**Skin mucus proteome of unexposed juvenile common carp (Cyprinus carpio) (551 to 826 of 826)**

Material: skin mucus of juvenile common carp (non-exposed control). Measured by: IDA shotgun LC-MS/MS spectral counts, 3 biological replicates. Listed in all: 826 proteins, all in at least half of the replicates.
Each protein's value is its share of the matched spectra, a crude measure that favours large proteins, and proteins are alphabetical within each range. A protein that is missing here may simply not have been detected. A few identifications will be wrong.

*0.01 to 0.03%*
Fructose-1,6-bisphosphatase 1 (A0A8C1K9Z7); Myxovirus (influenza virus) resistance D (A0A8C1MP35); 40S ribosomal protein S12 (A0A8C1MSQ9); Serine/threonine-protein phosphatase (A0A8C1QX87); Filamin B (A0A8C1VGF0); Vasodilator stimulated phosphoprotein a (A0A8C1WJE5); Caspase-8 (A0A8C1Y1X2); trypsin (A0A8C1ZEN7); 60S ribosomal protein L32 (A0A8C2BRL8); Arginine--tRNA ligase, cytoplasmic (A0A8C2DZ93); 26S proteasome non-ATPase regulatory subunit 13 (A0A8C2EX53); Filamin A, alpha (actin binding protein 280) (A0A8C2G3L9); Macrophage-capping protein (A0A8C2GW56).
Envoplakin b (A0A8C2H201); Heterogeneous nuclear ribonucleoprotein U like 1 (A0A8C2H9P6); Mucin 5.1, oligomeric mucus/gel-forming (A0A8C2HZ57); Myosin-9 (A0A8C2I2C3); Apolipoprotein M (A0A8C2J5L1); Prolyl endopeptidase (A0A8C2KWC4); Grass carp reovirus (GCRV)-induced gene 2l (A0A9Q9VLX5); Leukotriene A(4) hydrolase (A0A9Q9WZ39); GB1/RHD3-type G domain-containing protein (A0A9R1SLM8); Acetyl-CoA acyltransferase 2 (acaa2) [A0A8C1SFI3]; aldose reductase (akr1b1.2) [A0A9Q9W8F1]; Fructose-bisphosphate aldolase (aldob) [A0A8C2J7S3]; Arsenite methyltransferase (as3mt) [A0A8C1G5X3].
Calpain-1 catalytic subunit (capn1) [A0A9R0A2K7]; F-actin-capping protein subunit beta (capzb) [A0A9R0ANK8]; CD99 molecule (cd99) [A0A9Q9VWA2]; Cell division control protein 42 homolog (cdc42l) [A0A8C2D9F5]; Cytoskeleton-associated protein 4 (ckap4) [A0A9Q9ZDS7]; Serine protease inhibitor (CP9) [Q90323]; Cytochrome c iso-1/iso-2 (cyc) [P00026]; Cytoplasmic dynein 1 heavy chain 1 (dync1h1) [A0A9Q9YZP7]; Enoyl-CoA hydratase, mitochondrial (echs1) [A0A8C1NME6]; Eukaryotic translation initiation factor 3 subunit K (EIF3K) [A0A8C1KE38]; Electron transfer flavoprotein subunit alpha (etfa) [A0A8C2HWP8]; Far upstream element-binding protein 3 (fubp3) [A0A9Q9W9Q6]; Trifunctional purine biosynthetic protein adenosine-3 (gart) [A0A9Q9XM53].
Aspartate aminotransferase, cytoplasmic (got1) [A0A9R0AE05]; Very-long-chain 3-oxoacyl-CoA reductase-A (hsd17b12a) [A0A9Q9XVW2]; Heat shock protein 4a (hspa4a) [A0A8C2GD96]; Argininosuccinate synthase (LOC109044932) [A0A9R0AWS5]; NAD(P) transhydrogenase, mitochondrial (LOC109045515) [A0A8C1IMG4]; POF1B actin binding protein (LOC109045630) [A0A8C1NHL7]; Transitional endoplasmic reticulum ATPase (LOC109046175) [A0A9R0A1E9]; H/ACA ribonucleoprotein complex subunit DKC1 (LOC109046331) [A0A9Q9VLG3]; Heterogeneous nuclear ribonucleoprotein M isoform X1 (LOC109047581) [A0A9Q9XPX1]; Proliferation-associated 2G4, b (LOC109047962) [A0A8C2HV60]; Plakophilin-1-like (LOC109048626) [A0A9Q9VP50]; Golgi apparatus protein 1 (LOC109048811) [A0A9Q9XWL6]; ST13 Hsp70 interacting protein (LOC109049411) [A0A8C1R2B2].
vesicle-fusing ATPase (LOC109050384) [A0A9Q9YSZ7]; Complement C3-like (LOC109052108) [A0A9Q9YH83]; E1 ubiquitin-activating enzyme (LOC109052264) [A0A9Q9WFL5]; Caveolae-associated protein 2-like (LOC109052860) [A0A8C1RB89]; Actin-related protein 2/3 complex subunit 5 (LOC109053042) [A0A8C1QTZ3]; Eukaryotic translation initiation factor 4B (LOC109053352) [A0A8C2F9G6]; ferroxidase (LOC109053366) [A0A9Q9XP81]; 26S proteasome regulatory subunit 8 (LOC109053446) [A0A9Q9YN16]; T-complex protein 1 subunit delta (LOC109054236) [A0A9Q9YFB2]; RNA helicase (LOC109054318) [A0A8C1XWJ7]; Cold-inducible RNA-binding protein-like (LOC109056275) [A0A9Q9W1J7]; Cytochrome c oxidase subunit (LOC109056670) [A0A8C1Z0M1]; Protein NDRG2 (LOC109056888) [A0A9Q9WG29].
GTPase activating protein (SH3 domain) binding protein 1 (LOC109057026) [A0A8C1GJ34]; KH-type splicing regulatory protein (LOC109057650) [A0A8C1NJD5]; U1 small nuclear ribonucleoprotein 70 kDa (LOC109058930) [A0A8C1JI73]; LIM and SH3 domain protein 1 (LOC109059497) [A0A9Q9V279]; Collagen alpha-2(VI) chain (LOC109060087) [A0A9Q9YLT0]; Lamin B2 (LOC109060531) [A0A8C2B478]; Dermatopontin (LOC109060587) [A0A8C1NWU4]; Ubiquitin-like protein FUBI (LOC109060795) [A0A8C2HDG8]; Coatomer subunit beta (LOC109061084) [A0A8C2DIP3]; Heterogeneous nuclear ribonucleoprotein U (LOC109061092) [A0A9Q9XJ63]; Collagen type VI alpha 3 chain (LOC109062490) [A0A8C2G8I8]; Glutamine--tRNA ligase (LOC109063365) [A0A8C1ZCS8]; Branched-chain-amino-acid aminotransferase, cytosolic (LOC109064392) [A0A9Q9W3Q6].
Cathepsin B (LOC109064698) [A0A9Q9V469]; DNA damage-binding protein 1 (LOC109066169) [A0A9R0AIH8]; Isocitrate dehydrogenase (LOC109067623) [A0A8C2GNC7]; Small ribosomal subunit protein eS17 (LOC109067733) [A0A9Q9V595]; Alpha-2-macroglobulin-like isoform X2 (LOC109067848) [A0A9Q9Y0I3]; Eukaryotic translation initiation factor 3 subunit M (LOC109069416) [A0A8C1R5B4]; Aspartate--tRNA ligase, cytoplasmic (LOC109070176) [A0A8C1LZL3]; Neuroblast differentiation-associated protein AHNAK-like (LOC109070469) [A0A9Q9Z0N9]; Galactose-specific lectin nattectin-like (LOC109071228) [A0A9Q9V6A1]; Apoptosis inhibitor 5-B-like (LOC109072236) [A0A9Q9VUJ7]; RuvB-like helicase (LOC109073109) [A0A8C2BI08]; Eukaryotic peptide chain release factor subunit 1 (LOC109073472) [A0A8C1GR56]; Keratin, type I cytoskeletal 18-like (LOC109075187) [A0A9Q9Y499].
Cartilage matrix protein-like (LOC109075730) [A0A9Q9Z4V3]; Proteasome subunit alpha type (LOC109075985) [A0A8C1ZYW9]; Plakophilin 1b (LOC109076538) [A0A8C2IUR4]; Myosin-9 (LOC109079137) [A0A9Q9W227]; protein NLRC3-like (LOC109079390) [A0A9Q9XYP7]; Actin-like 6A (LOC109080331) [A0A8C1ZAS4]; mitogen-activated protein kinase (LOC109080616) [A0A8C2F7A8]; ATP synthase subunit g (LOC109081799) [A0A8C2ECY1]; Cytokine receptor-like factor 3 (LOC109081962) [A0A9Q9W879]; Eukaryotic translation initiation factor 3 subunit D (LOC109082233) [A0A8C1M645]; Flotillin (LOC109082393) [A0A8C1S6W7]; Non-POU domain-containing octamer-binding protein-like (LOC109083096) [A0A8C1HAM9]; Fucolectin-7-like isoform X1 (LOC109083324) [A0A9Q9Y808].
Ubiquitin carboxyl-terminal hydrolase (LOC109087994) [A0A9Q9VAV8]; Nucleolar protein 58 (LOC109088996) [A0A9R0AWB1]; omega-amidase (LOC109091293) [A0A8C2BPH6]; Cytochrome c1, heme protein, mitochondrial (LOC109091661) [A0A8C1KVQ7]; small monomeric GTPase (LOC109091836) [A0A8C2EZS9]; Nuclease-sensitive element-binding protein 1-like (LOC109095078) [A0A8C1RHS4]; Large ribosomal subunit protein eL31 (LOC109096502) [A0A9Q9Y001]; T-complex protein 1 subunit theta (LOC109097668) [A0A8C1GJR6]; UDP-glucose ceramide glucosyltransferase-like 1 (LOC109097936) [A0A9Q9W0Q9]; S-(hydroxymethyl)glutathione dehydrogenase (LOC109098299) [A0A8C1UCS6]; Medium-chain specific acyl-CoA dehydrogenase, mitochondrial (LOC109101178) [A0A8C1PDY1]; polyunsaturated fatty acid 5-lipoxygenase-like (LOC109101776) [A0A9Q9XYF8]; Glucose-6-phosphate isomerase (LOC109101932) [A0A8C2CIU9].
Peptidyl-prolyl cis-trans isomerase (LOC109101996) [A0A8C1Z304]; Small ribosomal subunit protein RACK1 (LOC109102716) [A0A9Q9X3P2]; Proteoglycan 4-like isoform X1 (LOC109102901) [A0A9Q9X377]; Actinin, alpha 4 (LOC109103447) [A0A8C1ZYP4]; Coronin (LOC109103489) [A0A9Q9VY94]; Calmodulin (LOC109103816) [A0A8C1N4C9]; EMAP like 2 (LOC109104128) [A0A8C2JR93]; C-factor-like (LOC109104270) [A0A9Q9W2W2]; Hemoglobin subunit beta (LOC109104649) [A0A9Q9W2J1]; Cadherin-1 (LOC109104773) [A0A9R0A3S1]; Collagen alpha-6(VI) chain-like isoform X1 (LOC109105449) [A0A9Q9YTD8]; 14-3-3 protein beta/alpha-B (LOC109105987) [A0A9Q9ZKU8]; Succinate-semialdehyde dehydrogenase (LOC109106069) [A0A8C1SPS1].
Bifunctional epoxide hydrolase 2 (LOC109107424) [A0A9Q9Z133]; Methanethiol oxidase (LOC109110040) [A0A8C1JL18]; ATP synthase subunit gamma (LOC109110416) [A0A8C1IJG7]; Ribosomal protein L15 (LOC109110882) [A0A8C1LNA7]; Keratin, type I cytoskeletal 13-like (LOC109111339) [A0A8C1A9T0]; Phosphoacetylglucosamine mutase (LOC109111645) [A0A8C1QJA3]; Alpha-L-fucosidase (LOC109112201) [A0A8C1Q2I4]; 6-phosphogluconate dehydrogenase, decarboxylating (LOC109113850) [A0A9R0APD6]; Non-histone chromosomal protein HMG-17 (LOC122133949) [A0A8C1FQB7]; Sorting nexin-1 (LOC122135543) [A0A9Q9VUK4]; Phosphoglycerate mutase (LOC122135989) [A0A9Q9ZTP8]; acetyl-CoA C-acetyltransferase (LOC122138745) [A0A8C1TV74]; Lactoylglutathione lyase (LOC122139474) [A0A9R0AE31].
Small nuclear ribonucleoprotein Sm D1 (LOC122140748) [A0A8C2IQ96]; Fructose-bisphosphate aldolase (LOC122141194) [A0A9Q9XKU3]; Fumarylacetoacetate hydrolase domain-containing protein 2-like isoform X1 (LOC122145940) [A0A9Q9YE35]; 60 kDa heat shock protein, mitochondrial (LOC122146140) [A0A8C2A8C3]; Small ribosomal subunit protein uS12 (LOC122146641) [A0A8C1K2F6]; Endoplasmic reticulum protein 44 (LOC122148001) [A0A8C1Y3M9]; Succinate dehydrogenase [ubiquinone] flavoprotein subunit, mitochondrial (LOC122148785) [A0A9Q9Z570]; Prohibitin (phb) [A0A8C1J0A2]; cAMP-dependent protein kinase type II-alpha regulatory subunit (prkar2aa) [A0A8C1VB03]; 26S proteasome regulatory subunit 10B (psmc6) [A0A8C1X7F4]; 26S proteasome non-ATPase regulatory subunit 12 (psmd12) [A0A8C1NCR3]; small monomeric GTPase (rab5aa) [A0A8C1QDK1]; Histone-binding protein RBBP7 isoform X1 (rbb4l) [A0A9Q9YMI0].
Ras homolog gene family, member Ac (rhoac) [A0A8C1FW95]; Ribosomal protein (rpl10a) [A0A8C1TZ85]; 60S ribosomal protein L18 (rpl18) [A0A9Q9VHJ5]; 40S ribosomal protein S12 (rps12) [A0A8C1MN23]; Septin-type G domain-containing protein (septin2) [A0A8C1ZCI1]; Septin-type G domain-containing protein (septin9b) [A0A8C2CAI3]; Superoxide dismutase (sod1) [A0A8C2JGB5]; signal transducer and activator of transcription 3 (stat3) [A0A9Q9W3Z3]; Translationally-controlled tumor protein homolog (tpt1) [A0A8C1G6N8]; Actin-related protein 2-like (zgc:101810) [A0A8C1MXE1]; Ras-related protein ORAB-1 (zgc:171927) [A0A8C1JCC7].

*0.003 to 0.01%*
Heat shock protein 4b (A0A8C1G0E0); Desmoplakin a (A0A8C1ITA0); Dolichyl-diphosphooligosaccharide--protein glycosyltransferase subunit 2 (A0A8C1RU65); E1 ubiquitin-activating enzyme (A0A8C1W4M6); Uncharacterized protein (A0A8C1WKK2); Alanine--tRNA ligase (A0A8C1X6F0); Dolichyl-diphosphooligosaccharide--protein glycosyltransferase subunit 1 (A0A8C1ZFK6); AHNAK nucleoprotein (A0A8C1ZV00); Dipeptidyl peptidase 3 (A0A8C2AYN8); RuvB-like helicase (A0A8C2EAH5); 2',3'-cyclic nucleotide 3' phosphodiesterase (A0A8C2HWW3); Annexin (A0A8C2IES1); Large ribosomal subunit protein eL38 (A0A8C2JER6); src substrate cortactin-like (A0A9Q9Z254); AP-2 complex subunit alpha (ap2a1) [A0A9Q9WB16]; trypsin (CfI-B) [Q8QGV0]; ATP-dependent RNA helicase (ddx1) [A0A8C2IEN3]; Eukaryotic translation initiation factor 3 subunit G (eif3g) [A0A8C1UIH2]; Eukaryotic translation initiation factor 3 subunit I (EIF3I) [A0A8C1SQT1]; peptidylprolyl isomerase (fkbp11) [A0A8C2DL21]; Histidine triad nucleotide-binding protein 1 (hint1) [A0A9Q9WR55].
Heterogeneous nuclear ribonucleoprotein L-like (hnrnpl2) [A0A8C2EAF1]; Isochorismatase domain-containing protein 1 (isoc1) [A0A9Q9XZE3]; L-lactate dehydrogenase (ldhba) [A0A8C1LXX4]; Alpha-galactosidase (LOC109044979) [A0A8C2GDJ7]; Vitelline membrane outer layer protein 1-like (LOC109045681) [A0A9Q9ZAH6]; Protein Niban 2-like (LOC109046007) [A0A9Q9ZAX4]; High mobility group protein B3 (LOC109049218) [A0A8C1I617]; Bryoporin-like isoform X1 (LOC109049234) [A0A9Q9UYD2]; Alpha-aminoadipic semialdehyde synthase, mitochondrial (LOC109050748) [A0A9Q9ZRN2]; Glycylpeptide N-tetradecanoyltransferase (LOC109051079) [A0A8C1P5N4]; glycine hydroxymethyltransferase (LOC109051580) [A0A9Q9Y7A5]; Cell division control protein 42 homolog (LOC109051935) [A0A8C1L9D1]; Importin-5 (LOC109053238) [A0A9R0AJ37]; RNA-binding protein FUS-like (LOC109055549) [A0A9Q9X468]; Ankyrin-3-like isoform X1 (LOC109056497) [A0A9R0B5U4]; RNA helicase (LOC109057469) [A0A8C1PPK8]; thioredoxin-dependent peroxiredoxin (LOC109060249) [A0A8C1L3Y0]; Coronin (LOC109060405) [A0A9Q9V3E5]; Ras-related protein Rab-2A (LOC109062468) [A0A8C2L5B4]; Acyl-CoA-binding protein (LOC109063174) [A0A8C2HAR1]; 6-phosphogluconolactonase (LOC109063312) [A0A9Q9W1V9].
PDZ and LIM domain protein 1-like (LOC109064247) [A0A8C2JH83]; Cathepsin B (LOC109064705) [A0A9Q9ZE59]; Actin related protein 1B (LOC109065571) [A0A8C2CNJ6]; NADH-ubiquinone oxidoreductase 75 kDa subunit, mitochondrial (LOC109069339) [A0A8C1NHP0]; Uncharacterized protein (LOC109070062) [A0A8C1NLG3]; Coatomer subunit delta (LOC109071331) [A0A9Q9V6B1]; Proteasome activator complex subunit 2 (LOC109073385) [A9LRY8]; Haptoglobin (LOC109073557) [A0A8C1C8W2]; Hexokinase-2 (LOC109075845) [A0A8C1KSP5]; Translation initiation factor eIF2B subunit beta (LOC109080935) [A0A8C1KJS3]; E3 ubiquitin-protein ligase TRIM35-like (LOC109081687) [A0A9Q9W5F0]; Deoxynucleoside triphosphate triphosphohydrolase SAMHD1-like (LOC109082325) [A0A9Q9WTF2]; Gelsolin (LOC109082350) [A0A9Q9WCA0]; Apoptosis-associated speck-like protein containing a CARD (LOC109083915) [A0A8C1P378]; Galactokinase (LOC109084671) [A0A9Q9YP79]; Chromosomal protein D1-like isoform X1 (LOC109085862) [A0A9Q9Y163]; ATP synthase subunit b (LOC109087038) [A0A8C2JD65]; Vasodilator-stimulated phosphoprotein (LOC109087879) [A0A9Q9Z2K6]; Eukaryotic translation initiation factor 3 subunit F (LOC109088130) [A0A8C1ZHP4]; 116 kDa U5 small nuclear ribonucleoprotein component (LOC109088383) [A0A9Q9WFZ3]; N-acetylneuraminate-9-phosphate synthase (LOC109090623) [A0A8C1K8C0].
Protein-arginine deiminase (LOC109091114) [A0A9Q9Y6Z6]; peptidylprolyl isomerase (LOC109092078) [A0A8C2HG39]; Glucose-6-phosphate 1-dehydrogenase (LOC109092714) [A0A8C1K8L0]; Succinyl-CoA:3-ketoacid-coenzyme A transferase (LOC109094825) [A0A8C1R153]; S-formylglutathione hydrolase (LOC109095824) [A0A8C2BW83]; Enoyl reductase (ER) domain-containing protein (LOC109100517) [A0A8C1PGD5]; D-arabinitol 2-dehydrogenase [ribulose-forming] (LOC109101349) [A0A8C1G6P3]; Septin-6 (LOC109102251) [A0A8C2HLK7]; Alpha-2-macroglobulin-like isoform X4 (LOC109103357) [A0A9Q9X523]; Cystatin-B (LOC109103821) [A0A9Q9ZKD5]; Sorting nexin (LOC109105125) [A0A8C2Q9P3]; N-myc-interactor-like isoform X1 (LOC109105692) [A0A9Q9VHI8]; Protein S100-A5-like (LOC109105906) [A0A8C2C701]; Methylthioribose-1-phosphate isomerase (LOC109106953) [A0A8C2IHE0]; 2-oxoglutarate dehydrogenase complex component E1 (LOC109107205) [A0A9Q9WMA8]; Kinectin isoform X1 (LOC109107646) [A0A9R0BDW2]; Ubiquitin-conjugating enzyme E2 N-like (LOC109108621) [A0A8C2GSX1]; Cytochrome c oxidase subunit (LOC109109889) [A0A8C1LYT2]; WD repeat-containing protein 1 (LOC109110115) [A0A9R0B8Z3]; Serine/threonine protein phosphatase 2A regulatory subunit (LOC109111373) [A0A9Q9YRX0]; 26S proteasome non-ATPase regulatory subunit 4 (LOC109111387) [A0A8C1TYA3].
class I histocompatibility antigen, F10 alpha chain-like (LOC109111465) [A0A9Q9Z4X1]; Calpain 8 (LOC109111554) [A0A8C2IHZ3]; Actin-related protein 2/3 complex subunit 5 (LOC109112762) [A0A8C1QI08]; Trifunctional enzyme subunit beta, mitochondrial (LOC109113070) [A0A9R0ALJ7]; Trans-1,2-dihydrobenzene-1,2-diol dehydrogenase (LOC122133932) [A0A9Q9Z4B3]; Small ubiquitin-related modifier (LOC122136455) [A0A9Q9W291]; Inter-alpha-trypsin inhibitor heavy chain H3 (LOC122138862) [A0A9R0A8N9]; NHP2-like protein 1 (LOC122146960) [A0A8C1NK95]; Cytochrome b-c1 complex subunit 2, mitochondrial-like (LOC122146961) [A0A9Q9YP96]; MMS19 nucleotide excision repair protein (mms19) [A0A8C1M5U3]; Metastasis-associated protein MTA2 (mta2) [A0A9Q9WGN7]; Protein phosphatase 1A (ppm1aa) [A0A9Q9X0V9]; Proteasome subunit beta (psmb13a) [A0A9R0BES4]; Prothymosin alpha (ptmab) [A0A8C1ZWQ9]; 60S ribosomal protein L18a (rpl18a) [A0A8C1AAN0]; Large ribosomal subunit protein uL18 (rpl5a) [A0A8C2AUM3]; RNA-splicing ligase RtcB homolog (RTCB) [A0A8C1VAY2]; Splicing factor 3A subunit 1 (sf3a1) [A0A9Q9WM90]; Calcium-binding mitochondrial carrier protein Aralar1 (slc25a12) [A0A9Q9ZI18]; Signal peptidase complex subunit 3 (spcs3) [A0A8C1LUG8]; threonine--tRNA ligase (tars1) [A0A9Q9WCM5].
Titin (ttn.1) [A0A9Q9YIP3]; Titin (ttn.2) [A0A9R0B371]; Thioredoxin (txnb) [A0A8C2HF34]; non-specific serine/threonine protein kinase (zgc:86598) [A0A8C2ASX9].